**Dock10 Dedicator of cytokinesis protein 10, Mus musculus**

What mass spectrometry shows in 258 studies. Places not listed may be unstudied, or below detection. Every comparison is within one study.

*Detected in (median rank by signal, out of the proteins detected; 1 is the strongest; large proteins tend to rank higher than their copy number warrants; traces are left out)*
activated B cells  #270 of 7800 (2 studies, 150 to 380)
blood myeloid cells  #440 of 6000 (1 study)
B cells  #450 of 6000 (3 studies, 120 to 690)
activated CD4+ T cells  #410 of 4600 (2 studies, 350 to 470)
N9 microglia  #530 of 6300 (1 study)
lymph node T cells  #590 of 7000 (1 study)
induced regulatory T cells  #460 of 3800 (1 study)
Th17 cells  #620 of 6000 (1 study)
dorsal root ganglion macrophages  #350 of 1900 (1 study)
MutuDC cells  #660 of 6400 (1 study)
dendritic cells  #230 of 560 (1 study)
spleen B cells  #760 of 5900 (2 studies, 700 to 820)
Th2 cells  #850 of 7200 (2 studies, 790 to 910)
bone marrow monocytes  #660 of 4100 (1 study)
cytotoxic T cells  #840 of 6600 (5 studies, 700 to 940)
naive CD8+ T cells  #740 of 4700 (2 studies, 610 to 860)
blood progenitor cells  #990 of 8300 (1 study)
AML cells  #840 of 5600 (1 study)
bone marrow inflammatory monocytes  #950 of 6700 (1 study)
γδT17 cells  #910 of 6100 (1 study)
cortical GFP-negative cells  #770 of 3900 (2 studies, 660 to 880)
Ba/F3 cells  #890 of 4900 (3 studies, 720 to 900)
T-cell blasts  #830 of 4100 (1 study)
naive CD4+ T cells  #810 of 3800 (3 studies, 610 to 1300)
T cells  #1000 of 6100 (3 studies, 860 to 1900)
preosteoclasts  #1000 of 5600 (1 study)
blood basophils  #860 of 3700 (1 study)
CD8+ T cells  #1300 of 6600 (13 studies, middle half 720 to 2000)
natural killer cells  #1100 of 4600 (2 studies, 660 to 1500)
spleen  #1300 of 6100 (11 studies, middle half 880 to 1600)
dentate gyrus granule cell layer  #1000 of 3700 (1 study)
bone marrow-derived macrophages  #1200 of 5100 (11 studies, middle half 690 to 1800)
thalamus  #1600 of 8800 (1 study)
lineage-negative bone marrow cells  #1100 of 4000 (1 study)
bone marrow-derived dendritic cells (Mus musculus with Murine coronavirus)  #890 of 2600 (1 study)
activated splenocytes  #1300 of 5000 (1 study)
preMegE bone marrow progenitors  #1200 of 4200 (1 study)
osteoclasts  #1100 of 3400 (1 study)
spinal cord neural stem cells  #1400 of 5400 (1 study)
spinal cord macrophages  #1700 of 8400 (1 study)
bone marrow pro/pre-B cells  #1200 of 4200 (1 study)
forebrain  #1700 of 7600 (1 study)
monocytic MDSCs  #840 of 1900 (1 study)
CD4+ T cells  #1600 of 6600 (8 studies, middle half 900 to 2000)
colon  #1800 of 7500 (3 studies, 1600 to 4600)
lung neutrophils  #1300 of 4200 (1 study)
spleen T cells  #1200 of 3300 (1 study)
peritoneal mast cells  #1400 of 4700 (1 study)
marginal zone B cells  #1500 of 4900 (1 study)
splenic marginal zone B cells  #1500 of 4900 (1 study)
bone marrow neutrophils  #1400 of 3800 (2 studies, 1300 to 1500)
preCFU-E bone marrow progenitors  #1500 of 4400 (1 study)
Hoxb8 progenitor cells  #1500 of 4800 (1 study)
J774A.1 cells  #1700 of 5900 (1 study)
liver-recruited macrophages  #1600 of 4600 (1 study)
mesangial cells  #1400 of 3500 (1 study)
bone marrow  #1900 of 6200 (3 studies, 1500 to 2800)
microglia  #1900 of 6000 (9 studies, middle half 1600 to 2700)
Hoxb8-derived macrophages  #1800 of 5100 (2 studies, 1700 to 1900)
leukemia stem cells  #2000 of 6100 (2 studies, 1600 to 2300)
IMG microglial cells  #2200 of 7700 (2 studies, 2100 to 2300)
dentate gyrus  #1700 of 4700 (1 study)
immortalized bone marrow-derived macrophages  #1800 of 5100 (3 studies, 1000 to 2900)
bone marrow-derived dendritic cells  #1400 of 2900 (2 studies, 1100 to 1800)
activated T cells  #1300 of 2300 (1 study)
Hoxb8-FL cells  #1400 of 2600 (1 study)
immortalized macrophages  #1900 of 4900 (1 study)
peritoneal exudate cells  #1900 of 4700 (1 study)
mast cells  #2300 of 6600 (1 study)
RAW264.7 cells  #2100 of 5300 (3 studies, 1800 to 2100)
ML-1 cells  #2400 of 7000 (1 study)
thymus  #2600 of 7800 (3 studies, 2200 to 2900)
RAW264.7 cells (Mus musculus with Streptococcus suis)  #1600 of 2800 (1 study)
B16-F10 cells  #2600 of 7400 (1 study)
subcutaneous adipose tissue  #2900 of 8700 (1 study)
hippocampus  #2300 of 5200 (25 studies, middle half 1500 to 2800)
cortical astrocytes  #2600 of 6500 (1 study)
gonadal white adipocytes  #2800 of 7600 (1 study)
visceral adipose tissue  #3100 of 8700 (1 study)
cerebral cortex  #2800 of 6900 (4 studies, 1700 to 5000)
sciatic nerve  #2800 of 6700 (4 studies, 2000 to 4200)
hematopoietic progenitor cells  #2800 of 6600 (1 study)
muscle  #2100 of 3500 (1 study)
splenic red pulp macrophages  #2800 of 6400 (1 study)
cultured microglia  #3000 of 7000 (1 study)
fetal liver HSPCs  #2200 of 3800 (1 study)
alveolar macrophages  #2300 of 4000 (1 study)
brain  #2900 of 6300 (20 studies, middle half 2300 to 3600)
glomeruli  #3600 of 9700 (1 study)
spinal cord stem cell cultures  #3300 of 7700 (1 study)
pre-B cells  #2100 of 3100 (1 study)
striatum  #2900 of 6100 (6 studies, 580 to 3500)
Hoxb8-derived neutrophils  #2400 of 3900 (1 study)
forearm bone  #3100 of 6400 (1 study)
cerebellum  #3200 of 6900 (1 study)
calvaria  #2600 of 4600 (1 study)
forebrain excitatory neurons  #2700 of 4700 (1 study)
neural stem cells  #2600 of 4000 (1 study)
inhibitory forebrain neurons  #2500 of 3800 (1 study)
nucleus accumbens  #3000 of 5400 (1 study)
dorsal root ganglion  #3700 of 7900 (3 studies, 2500 to 5100)
BMA3.1A7 cells  #3100 of 5500 (1 study)
femur  #3400 of 6200 (1 study)
pelvis  #3300 of 6100 (1 study)
hippocampal neurons  #3800 of 8000 (1 study)
hypothalamus  #3400 of 6300 (5 studies, 1600 to 3900)
intestinal crypts  #2800 of 4100 (1 study)
frontal cortex  #3300 of 5400 (2 studies, 2800 to 3800)
liver  #3600 of 6200 (12 studies, middle half 3000 to 4000)
kidney  #4000 of 7400 (3 studies, 3900 to 4500)
cultured hippocampal neurons  #3100 of 4400 (1 study)
lung tumor  #3500 of 5500 (1 study)
BV-2 cells  #3700 of 6200 (3 studies, 2400 to 4300)
peritoneal macrophages  #3900 of 6800 (1 study)
lung  #3900 of 6300 (11 studies, middle half 3000 to 4200)
kidney glomerulus  #4700 of 8800 (1 study)
brown adipose tissue  #4700 of 7900 (1 study)
prefrontal cortex  #4300 of 6300 (2 studies, 4200 to 4400)
adipose tissue  #4500 of 6500 (1 study)
thoracic aorta  #5200 of 7900 (1 study)

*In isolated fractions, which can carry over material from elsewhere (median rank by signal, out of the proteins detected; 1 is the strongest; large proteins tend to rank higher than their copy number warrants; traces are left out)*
splenic dendritic cells, plasma membrane  #23 of 1400 (1 study)
cytotoxic T cells, extracellular vesicles  #58 of 1500 (1 study)
T-cell blasts, T-cell immunological synaptosomes  #100 of 3300 (1 study)
COPI vesicles  #47 of 560 (1 study)
spleen, integral membranes  #150 of 2200 (1 study)
brain, myelin  #190 of 1300 (2 studies, 110 to 280)
J774 macrophages, light membranes  #320 of 3100 (1 study)
T-cell blasts, exosomes  #340 of 3100 (1 study)
MH-S cells, extracellular vesicles  #420 of 4300 (1 study)
M1 myeloid leukemia cells, cell surface  #190 of 800 (1 study)
splenic dendritic cells, intracellular compartment  #260 of 1500 (1 study)
brain, membranes  #630 of 4300 (2 studies, 480 to 780)
induced regulatory T cells, cell surface  #490 of 2400 (1 study)
spinal cord, insoluble fraction  #650 of 3800 (1 study)
bone marrow, cytoplasm  #940 of 7300 (1 study)
brain and spinal cord, myelin  #1100 of 4400 (1 study)
cerebral cortex, synaptoneurosomes  #1700 of 8600 (1 study)
hippocampus, synaptosomes  #1700 of 8100 (1 study)
bone marrow, membranes  #1800 of 8500 (1 study)

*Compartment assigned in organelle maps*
plasma membrane (UniProt gives nucleus and cytoplasm)  liver

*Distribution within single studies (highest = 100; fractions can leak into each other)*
mesangial cells 100
spleen 100, thymus 20
microglia 100, cultured microglia 79, BV-2 cells 34
hippocampus 100, cerebellum 59, cerebral cortex 49
brain 100, liver 32, kidney 28
spleen 100, bone marrow 83, lung 49, liver 46, down to subcutaneous white adipose tissue 29
sciatic nerve 100, dorsal spinal cord 34, dorsal root ganglion 22
septum 100, striatum 74, hippocampus 68, olfactory bulb 63, down to cerebellum 23

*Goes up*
LPS + IL-4 stimulation vs naive — primary B cells from mouse lymph nodes, activated in culture — 3.4× (n=3)
LPS and IL-4 (24 h) vs naive — CD19+ B cells sorted from lymph nodes of adult C57BL/6 mice — 2.7× (n=3)
TLR9 ligand added vs none, in wild-type B cells stimulated with anti-IgM and anti-CD40 — splenic CD23+ B cells from mice, purified and stimulated in vitro — 1.3× (n=4)
anti-CD40 + IL-4 (40 h) vs naive — B cells purified from lymph nodes of adult C57BL/6 mice — 3× (n=3)
4 weeks vs 1 week of age — brain of C57BL/6J mice — 2× (n=9)
DSS colitis day 80 vs healthy — decellularized extracellular matrix of colon from mice — 3.7× (n=5)
4 weeks high-fat diet then 4 weeks chow vs 8 weeks regular chow — epididymal visceral white adipose tissue of mice — quantified only in HFD then chow (n=5)
Ant1 knockout vs wild type — hearts of C57BL/6J mice — 6.5× (n=3)
4 weeks vs 1 week of age — kidney of C57BL/6J mice — 20× (n=10)
CDAHFD vs regular chow — liver of mice — 2× (n=6)
CCl4 vs olive oil control — liver of male C57BL/6 mice — 1.5× (n=3)
hepatocyte-specific Atg7 knockout vs control — cytoplasmic fraction of livers from 3-month-old C57BL/6 mice — 3×
hepatocyte Atg7 knockout with p62 S351A vs control — cytoplasmic fraction of livers from 3-month-old C57BL/6 mice — 2×
Tmed6 knockdown vs control — mouse MIN6 pancreatic beta-cells — 1.9× (n=4)
monocytic MDSC vs TAM — purified monocytic myeloid-derived suppressor cells differentiated ex vivo from bone marrow of C57BL/6 mice vs ex vivo differentiated bone marrow-derived myeloid cells of C57BL/6 mice cultured in B16F0-MCSF conditioned medium — 2.4× (n=3)
imiquimod with vehicle gel vs vehicle gel only — back skin of adult mice — 1.5× (n=6)
4 weeks vs 1 week of age — spleen of C57BL/6J mice — 2.1× (n=10)
hypoxia vs normoxia, wild type — murine T cells — 1.5× (n=4)

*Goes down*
anti-IgM (40 h) vs naive — B cells purified from lymph nodes of adult C57BL/6 mice — 1.9× (n=3)
anti-IgM + anti-CD40 (40 h) vs naive — B cells purified from lymph nodes of adult C57BL/6 mice — 1.5× (n=3)
day 4 neutrophils vs day 0 progenitors, control cells — neutrophils differentiated from mouse Hoxb8 cells for 4 days vs mouse Hoxb8 cell-derived progenitors, before differentiation — 2× (n=3)
APP NL-G-F knock-in vs wild type, 12 months old — CD11b-positive microglia isolated from cerebrum of mice — 2× (n=3)

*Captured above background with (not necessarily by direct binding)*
BIN1 isoform 1-TurboID vs cytosolic TurboID proximity labeling — streptavidin pull-downs of TurboID-biotinylated proteins from mouse N2a neuroblastoma cells stably expressing TurboID, labelled with 50 µM biotin for 30 min — 2.2× (n=3)
anti-DDX41 pull-down from wild-type vs IgG control pull-down — anti-DDX41 or IgG immunoprecipitates from mouse retina — quantified only in WT DDX41 IP (n=4)

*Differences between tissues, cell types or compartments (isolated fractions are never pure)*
dentate gyrus granule cells vs CA pyramidal cells — Mus musculus — 5.7× higher (n=2)
hippocampus vs cerebral cortex — Mus musculus — 3.8× higher (n=16)
kidney vs brain — Mus musculus — 3.6× lower (n=2)
liver vs brain — Mus musculus — 3.2× lower (n=2)
mesangial cells vs endothelial cells — Mus musculus — quantified only in mesangial (n=5)
nucleus vs whole cell input — mouse neural stem cells — 2.7× higher (n=4)
TIS vs parental cell lysate — Mus musculus T-cell blasts — 22× higher (n=3)
exosomes vs parental cell lysate — Mus musculus T-cell blasts — 6.8× higher (n=3)
exosomes vs parental cell lysate — Mus musculus T-cell blasts — 11× higher (n=3)
thymus vs spleen — Mus musculus — 4.9× lower (n=3)

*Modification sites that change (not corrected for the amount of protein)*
S1257 phosphorylation (Q8BZN6): JAK2 V617F vs wild-type JAK2, both untreated — mouse Ba/F3 pro-B cells expressing JAK2 — 22× higher (n=4)
S1257 phosphorylation (Q8BZN6): EPO vs untreated, wild-type JAK2 — mouse Ba/F3 pro-B cells expressing JAK2 — 8.6× higher (n=4)
S1289 phosphorylation (Q8BZN6): JAK2 V617F vs wild-type JAK2, both untreated — mouse Ba/F3 pro-B cells expressing JAK2 — 1.5× higher (n=4)
S1289 phosphorylation (Q8BZN6): EPO vs untreated, wild-type JAK2 — mouse Ba/F3 pro-B cells expressing JAK2 — 1.7× lower (n=4)
S1289 phosphorylation (Q8BZN6): ruxolitinib and EPO vs EPO alone, wild-type JAK2 — mouse Ba/F3 pro-B cells expressing JAK2 — 3.2× higher (n=4)
S1292 phosphorylation (Q8BZN6): ruxolitinib and EPO vs EPO alone, wild-type JAK2 — mouse Ba/F3 pro-B cells expressing JAK2 — 2.7× higher (n=4)
S1295 phosphorylation (Q8BZN6): ruxolitinib and EPO vs EPO alone, wild-type JAK2 — mouse Ba/F3 pro-B cells expressing JAK2 — 2.8× higher (n=4)
S1295 phosphorylation (Q8BZN6): high KCl (56 mM, 5 min) vs low KCl (5.6 mM, 5 min) — cultured hippocampal neurons from mouse embryos (DIV21) — 1.5× higher (n=4)
S1298 phosphorylation (Q8BZN6): JAK2 V617F vs wild-type JAK2, both untreated — mouse Ba/F3 pro-B cells expressing JAK2 — 1.7× higher (n=4)
S1298 phosphorylation (Q8BZN6): ruxolitinib and EPO vs EPO alone, wild-type JAK2 — mouse Ba/F3 pro-B cells expressing JAK2 — 2.3× higher (n=4)
S1318 phosphorylation (Q8BZN6): MEK inhibitor vs DMSO — mouse Ba/F3 pro-B cells expressing JAK2 V617F — 3.5× lower (n=4)
S1318 and/or S1322 phosphorylation (Q8BZN6): EPO vs untreated, wild-type JAK2 — mouse Ba/F3 pro-B cells expressing JAK2 — 1.8× lower (n=4)
S1318 and/or S1322 phosphorylation (Q8BZN6): ruxolitinib and EPO vs EPO alone, wild-type JAK2 — mouse Ba/F3 pro-B cells expressing JAK2 — 2.1× higher (n=4)
S1322 phosphorylation (Q8BZN6): MEK inhibitor vs DMSO — mouse Ba/F3 pro-B cells expressing JAK2 V617F — 3.5× lower (n=4)
S1451 phosphorylation (Q8BZN6): pilocarpine-induced status epilepticus vs mock treatment, both 4 h after, diazepam given to both — hippocampus of adult male C57BL/6N mice — 1.3× higher (n=4)
S877 phosphorylation (Q8BZN6): EPO vs untreated, wild-type JAK2 — mouse Ba/F3 pro-B cells expressing JAK2 — 1.7× higher (n=4)
S877 phosphorylation (Q8BZN6): ruxolitinib and EPO vs EPO alone, wild-type JAK2 — mouse Ba/F3 pro-B cells expressing JAK2 — 1.7× lower (n=4)
T1406 phosphorylation (Q8BZN6): JAK2 V617F vs wild-type JAK2, both untreated — mouse Ba/F3 pro-B cells expressing JAK2 — 4.6× higher (n=4)